# Zymomonas mobilis ZMO1430, Efflux transporter, RND family, MFP subunit

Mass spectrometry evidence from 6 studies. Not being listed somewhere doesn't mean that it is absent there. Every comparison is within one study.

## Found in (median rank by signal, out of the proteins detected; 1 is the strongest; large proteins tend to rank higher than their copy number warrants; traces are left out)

* cultured cells [#420 of 1500 (6 studies, 390 to 580)]

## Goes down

* cellobiose-adapted growth vs glucose growth [cell pellets of Zymomonas mobilis ZM4 expressing Caulobacter crescentus glycosyl hydrolase GH3]: 1.6-fold (n=3)
* aerobic vs anaerobic growth, rich medium, growth phase [Zymomonas mobilis ZM4 cells grown in rich medium with glucose]: 1.6-fold (n=3)
* 100% hydrolysate vs minimal medium [Zymomonas mobilis ZM4 cultures grown anaerobically]: 1.5-fold (n=3)
* 0.15 M isobutanol vs untreated minimal medium [Zymomonas mobilis ZM4 cultures grown anaerobically]: 1.7-fold (n=4)